Title: Protein abundance in unexposed Shewanella xiamenensis LC6 cells during mid-exponential growth (1 to 440 of 2203)

Shewanella xiamenensis is a Gram-negative, facultatively anaerobic bacterium of the genus known for reducing metals and azo dyes such as methyl orange. These cells were grown without dye and harvested in mid-exponential phase as the reference state for a dye decolorization study. Whole-cell soluble protein was extracted and measured by label-free data-independent acquisition mass spectrometry.

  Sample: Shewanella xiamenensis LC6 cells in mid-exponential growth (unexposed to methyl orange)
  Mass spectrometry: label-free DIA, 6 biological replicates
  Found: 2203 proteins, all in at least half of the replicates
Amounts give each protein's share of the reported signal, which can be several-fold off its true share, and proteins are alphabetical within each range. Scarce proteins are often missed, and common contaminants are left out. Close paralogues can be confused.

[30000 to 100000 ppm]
groL [PLJEAF_04043]; rplO [PLJEAF_00258]; rpsE [PLJEAF_00256].

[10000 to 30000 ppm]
atpD [PLJEAF_04634]; dnaK [PLJEAF_03660]; efp [PLJEAF_02440]; PLJEAF_00224; rplA [PLJEAF_00228]; rplC [PLJEAF_00239]; rplI [PLJEAF_00818]; rplJ [PLJEAF_00229]; rplX [PLJEAF_00250]; rplY [PLJEAF_02664]; rpoA [PLJEAF_00263]; rpsD [PLJEAF_00262]; rpsI [PLJEAF_00807]; rpsK [PLJEAF_00261]; rpsL [PLJEAF_00234]; rpsP [PLJEAF_03360].

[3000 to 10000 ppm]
aceE [PLJEAF_04264]; acnB [PLJEAF_04255]; ald [PLJEAF_02423]; atpA [PLJEAF_04636]; atpG [PLJEAF_04635]; deoC [PLJEAF_03487]; exbD [PLJEAF_02930]; gap [PLJEAF_02454]; ihfA [PLJEAF_02690]; ihfB [PLJEAF_02537]; mdh [PLJEAF_03988]; ndk [PLJEAF_02216]; odhB [PLJEAF_02830]; pccA [PLJEAF_03929]; PLJEAF_01498.
PLJEAF_02456; PLJEAF_02933; rplB [PLJEAF_00242]; rplE [PLJEAF_00251]; rplF [PLJEAF_00254]; rplK [PLJEAF_00227]; rplN [PLJEAF_00249]; rplQ [PLJEAF_00264]; rplR [PLJEAF_00255]; rplU [PLJEAF_01072]; rplV [PLJEAF_00244]; rpmD [PLJEAF_00257]; rpoB [PLJEAF_00232]; rpoC [PLJEAF_00233]; rpsA [PLJEAF_02538].
rpsF [PLJEAF_00815]; rpsH [PLJEAF_00253]; rpsJ [PLJEAF_00238]; rpsU [PLJEAF_03423]; sodB [PLJEAF_01799]; sucC [PLJEAF_02829]; tig [PLJEAF_02966]; tupA [PLJEAF_04580]; udp [PLJEAF_00630].

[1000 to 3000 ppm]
aceF [PLJEAF_04263]; acoB [PLJEAF_02451]; ahpC [PLJEAF_03803]; alaS [PLJEAF_01265]; anmK [PLJEAF_03402]; argD [PLJEAF_04074]; aroA [PLJEAF_02540]; aroK [PLJEAF_00296]; asd [PLJEAF_01694]; atpF [PLJEAF_04638]; atpH [PLJEAF_04637]; bioF [PLJEAF_04603]; caiA [PLJEAF_03081]; cspA [PLJEAF_01963]; cytC5 [PLJEAF_00271]; dapD [PLJEAF_03132]; dctP [PLJEAF_01619]; deoA [PLJEAF_03486]; deoB [PLJEAF_03485]; deoD [PLJEAF_03484]; dnaJ [PLJEAF_03659]; eno [PLJEAF_01253].
exeM [PLJEAF_01059]; fabG [PLJEAF_01975]; fdxH [PLJEAF_02483]; feoB [PLJEAF_02978]; fis [PLJEAF_04296]; fixA [PLJEAF_01605]; frr [PLJEAF_03125]; fusA [PLJEAF_03927]; galU [PLJEAF_03094]; gcvT [PLJEAF_03979]; gdh2 [PLJEAF_02108]; gdhA [PLJEAF_02062]; glnA [PLJEAF_00373]; gltA [PLJEAF_02836]; gltX [PLJEAF_01628]; gmhB [PLJEAF_01823]; gpmM [PLJEAF_00086]; gspD [PLJEAF_00180]; gyrA [PLJEAF_02546]; hemC [PLJEAF_00477]; htpG [PLJEAF_02748]; hupA [PLJEAF_04143].
hutH [PLJEAF_00137]; iscS [PLJEAF_02207]; iscU [PLJEAF_02208]; ivdG [PLJEAF_03077]; lpxD [PLJEAF_03118]; luxS [PLJEAF_03684]; mgtE [PLJEAF_03646]; nqrA [PLJEAF_03682]; nqrF [PLJEAF_03677]; ompC [PLJEAF_00853]; pcbC [PLJEAF_02229]; pepA1 [PLJEAF_03802]; petC [PLJEAF_04081]; pflB [PLJEAF_01770]; pheS [PLJEAF_02692]; pheT [PLJEAF_02691]; PLJEAF_00313; PLJEAF_00653; PLJEAF_00654; PLJEAF_01067; PLJEAF_01454; PLJEAF_02693.
PLJEAF_02932; PLJEAF_02983; PLJEAF_02984; pnp [PLJEAF_03575]; ppiD [PLJEAF_02961]; pPX1 [PLJEAF_00586]; prfC [PLJEAF_03491]; purA [PLJEAF_00809]; putA [PLJEAF_00981]; pyk [PLJEAF_02616]; rho [PLJEAF_04283]; ribE [PLJEAF_01237]; rluB [PLJEAF_01740]; rne [PLJEAF_01966]; rpiR [PLJEAF_02615]; rplD [PLJEAF_00240]; rplM [PLJEAF_00806]; rplW [PLJEAF_00241]; rpmG [PLJEAF_00519]; rpmI [PLJEAF_02420]; rpsB [PLJEAF_03128]; rpsC [PLJEAF_00245].
rpsG [PLJEAF_00235]; rpsM [PLJEAF_00260]; rpsN [PLJEAF_00252]; rpsO [PLJEAF_03577]; rpsR [PLJEAF_00817]; rsfS [PLJEAF_03622]; sdhA [PLJEAF_02833]; secA [PLJEAF_00555]; serS [PLJEAF_02429]; srmB [PLJEAF_00722]; sucD [PLJEAF_02828]; tal [PLJEAF_01157]; tkt [PLJEAF_03832]; tolC [PLJEAF_00845]; tsf [PLJEAF_03127]; tyrB [PLJEAF_02541]; ubiE [PLJEAF_00578]; ushA [PLJEAF_01136]; ychF [PLJEAF_03608]; yfgM [PLJEAF_01385]; yiaY [PLJEAF_03258].

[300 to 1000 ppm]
acnD [PLJEAF_04336]; acoA [PLJEAF_02450]; acpP [PLJEAF_01976]; acrA [PLJEAF_00458]; adhE [PLJEAF_02718]; adk [PLJEAF_02746]; aguA [PLJEAF_03879]; appC [PLJEAF_01395]; aprE [PLJEAF_00960]; apt [PLJEAF_02752]; arcA [PLJEAF_00762]; argS [PLJEAF_00637]; aspS [PLJEAF_02565]; astA [PLJEAF_04073]; astB [PLJEAF_02049]; astD [PLJEAF_04072].
atpC [PLJEAF_04633]; bamA [PLJEAF_03120]; bepA [PLJEAF_01807]; bfr [PLJEAF_03673]; carA [PLJEAF_03651]; carB [PLJEAF_03650]; ccmI [PLJEAF_00273]; ccoP [PLJEAF_02472]; cdd [PLJEAF_01878]; cgtA [PLJEAF_01074]; clpB [PLJEAF_01125]; clpX [PLJEAF_02964]; cysI [PLJEAF_01016]; cysK [PLJEAF_01777]; cysN [PLJEAF_01025]; cysP [PLJEAF_01102].
cytC556 [PLJEAF_01281]; dAP2 [PLJEAF_02721]; der [PLJEAF_01387]; dnaA [PLJEAF_00001]; dnaN [PLJEAF_00002]; dsbC [PLJEAF_03809]; dsbG [PLJEAF_04347]; edd [PLJEAF_02612]; emrA [PLJEAF_04177]; erfK [PLJEAF_01004]; ettA [PLJEAF_01230]; fabB [PLJEAF_01692]; fabH [PLJEAF_01973]; fabV [PLJEAF_02959]; fadA [PLJEAF_00013]; fadB [PLJEAF_00014].
fadH [PLJEAF_02552]; fadL [PLJEAF_01667]; fba [PLJEAF_03829]; fccA [PLJEAF_03796]; fdh3B [PLJEAF_04391]; fdhA [PLJEAF_04390]; fdnG [PLJEAF_02484]; ffh [PLJEAF_03361]; fixX [PLJEAF_00348]; fldA [PLJEAF_02442]; flhG [PLJEAF_01480]; ftsH [PLJEAF_03589]; fur [PLJEAF_02825]; gcvH [PLJEAF_03978]; gcvP [PLJEAF_03977]; glcD [PLJEAF_03228].
glmU [PLJEAF_04632]; glpC [PLJEAF_03229]; glpK [PLJEAF_00534]; glyA [PLJEAF_01231]; glyQ [PLJEAF_00008]; glyS [PLJEAF_00007]; gpsA [PLJEAF_00090]; greA [PLJEAF_03596]; groES [PLJEAF_04044]; grpE [PLJEAF_03225]; guaB [PLJEAF_01389]; gyrB [PLJEAF_00004]; hemB [PLJEAF_02231]; hemE [PLJEAF_04253]; hemL [PLJEAF_03410]; hmgA [PLJEAF_02793].
hns [PLJEAF_01604]; hpt1 [PLJEAF_03961]; hslU [PLJEAF_00610]; hupB [PLJEAF_02962]; hutU [PLJEAF_00136]; ibpA [PLJEAF_02217]; icdM [PLJEAF_02070]; ileS [PLJEAF_01167]; ilvE [PLJEAF_04339]; infB [PLJEAF_03580]; infC [PLJEAF_02419]; ispG [PLJEAF_01383]; ivdA [PLJEAF_03083]; ivdD [PLJEAF_03080]; katG [PLJEAF_04029]; kdnB [PLJEAF_02604].
leuB [PLJEAF_03212]; leuS [PLJEAF_03618]; ligA [PLJEAF_01785]; liuR [PLJEAF_02862]; lomR [PLJEAF_01158]; lon [PLJEAF_02963]; lpdA [PLJEAF_04262]; lpp [PLJEAF_03416]; lrp [PLJEAF_02424]; lutB [PLJEAF_03230]; lysS [PLJEAF_03782]; maeA [PLJEAF_00908]; map [PLJEAF_03130]; mdoH [PLJEAF_02668]; metK [PLJEAF_03833]; miaB [PLJEAF_03611].
miaE [PLJEAF_02975]; minD [PLJEAF_02240]; mmdA [PLJEAF_02864]; mmsB [PLJEAF_01980]; mobB [PLJEAF_04584]; modA [PLJEAF_00901]; mreB [PLJEAF_00660]; murA [PLJEAF_00797]; murG [PLJEAF_00547]; mutS [PLJEAF_01262]; nadB [PLJEAF_03377]; nadC [PLJEAF_04268]; napA [PLJEAF_02148]; nqrC [PLJEAF_03680]; nrfA [PLJEAF_00773]; nusA [PLJEAF_03581].
nusG [PLJEAF_00226]; opgD [PLJEAF_01046]; opgG1 [PLJEAF_02669]; orfB [PLJEAF_03518]; pdxJ [PLJEAF_03367]; pepA [PLJEAF_03348]; pepD [PLJEAF_03670]; pepF [PLJEAF_02619]; pepN [PLJEAF_01052]; pepO [PLJEAF_00917]; pepP [PLJEAF_03331]; petB [PLJEAF_04082]; pgi [PLJEAF_01156]; pgk [PLJEAF_03830]; phhB [PLJEAF_03092]; PLJEAF_00591.
PLJEAF_00790; PLJEAF_01020; PLJEAF_01453; PLJEAF_01499; PLJEAF_01511; PLJEAF_02452; PLJEAF_02832; PLJEAF_02903; PLJEAF_02936; PLJEAF_03100; PLJEAF_03211; PLJEAF_03404; PLJEAF_03628; PLJEAF_03743; PLJEAF_04573; PLJEAF_05160.
pntA [PLJEAF_01014]; ppsA [PLJEAF_02057]; prc [PLJEAF_02101]; prfB [PLJEAF_03783]; proQ [PLJEAF_02100]; proS [PLJEAF_01598]; prpB [PLJEAF_04334]; prs [PLJEAF_00923]; purB [PLJEAF_02065]; purE [PLJEAF_01149]; purF [PLJEAF_01700]; purL [PLJEAF_01394]; purN [PLJEAF_01988]; pyrG [PLJEAF_01252]; pyrH [PLJEAF_03126]; rapA [PLJEAF_04115].
rbfA [PLJEAF_03579]; rdgC [PLJEAF_03198]; recA [PLJEAF_01263]; rfbA [PLJEAF_01501]; rhlB [PLJEAF_04281]; ribB [PLJEAF_00163]; rimM [PLJEAF_03359]; rlhA [PLJEAF_00963]; rlmM [PLJEAF_03214]; rph [PLJEAF_00510]; rplP [PLJEAF_00246]; rplS [PLJEAF_03357]; rplT [PLJEAF_02421]; rpmA [PLJEAF_01073]; rpmB [PLJEAF_00518]; rpmC [PLJEAF_00247].
rpmH [PLJEAF_04655]; rpoD [PLJEAF_03426]; rpsS [PLJEAF_00243]; rpsT [PLJEAF_01164]; rRM [PLJEAF_00212]; rsd [PLJEAF_04254]; secB [PLJEAF_00089]; secD [PLJEAF_01655]; secY [PLJEAF_00259]; seqA [PLJEAF_02446]; speA [PLJEAF_02884]; speF [PLJEAF_04371]; spo0J [PLJEAF_05075]; sucA [PLJEAF_02831]; surA [PLJEAF_01084]; tACO1 [PLJEAF_01300].
tex [PLJEAF_04508]; tgt [PLJEAF_01653]; thrC [PLJEAF_01288]; thrS [PLJEAF_02418]; tolB [PLJEAF_02001]; tonB2 [PLJEAF_02928]; tpiA [PLJEAF_03586]; trpS [PLJEAF_00304]; trxA [PLJEAF_04279]; trxB [PLJEAF_02422]; ttdA [PLJEAF_02722]; typA [PLJEAF_00374]; upp [PLJEAF_01990]; uup [PLJEAF_03072]; uvrY [PLJEAF_02897]; xFP [PLJEAF_01159].
yaiL [PLJEAF_02532]; ybaB [PLJEAF_02750]; ybgF [PLJEAF_02003]; ycaO [PLJEAF_03969]; yccT [PLJEAF_02942]; yceH [PLJEAF_02887]; ycgM [PLJEAF_03090]; yggL [PLJEAF_01333]; yidC [PLJEAF_04653]; ykaA [PLJEAF_00984]; yqeY [PLJEAF_03424].

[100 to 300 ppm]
asnS [PLJEAF_02726]; atoA [PLJEAF_02869]; atoD [PLJEAF_02868]; azoR [PLJEAF_00387]; bamD [PLJEAF_01122]; ccmA [PLJEAF_00270]; eco [PLJEAF_02430]; fabD [PLJEAF_01974]; fmt [PLJEAF_00024]; ftsZ [PLJEAF_00551].
gatA [PLJEAF_03878]; gcvR [PLJEAF_02880]; gstA [PLJEAF_03180]; hlpA [PLJEAF_03119]; hppD [PLJEAF_02794]; katE [PLJEAF_01063]; leuA [PLJEAF_02867]; mnmG [PLJEAF_04645]; nfsB [PLJEAF_01033]; parC [PLJEAF_00852].
pepB [PLJEAF_03669]; pilT [PLJEAF_01345]; PLJEAF_01290; PLJEAF_01503; PLJEAF_02150; PLJEAF_03532; PLJEAF_03897; PLJEAF_04394; puuR [PLJEAF_03442]; rlmI [PLJEAF_03643].
secE [PLJEAF_00225]; sppA [PLJEAF_02553]; thiI [PLJEAF_03219]; uvrA [PLJEAF_00725]; yaaA [PLJEAF_01161]; yibL [PLJEAF_01848]; ywqK [PLJEAF_00119]; zntA [PLJEAF_03073].

Ribosomal proteins of both subunits dominate the top of the list, together with RNA polymerase subunits (rpoA, rpoB), the chaperones GroEL (groL) and DnaK, and ATP synthase subunits. This composition is typical of actively growing bacteria devoting much of their protein to translation.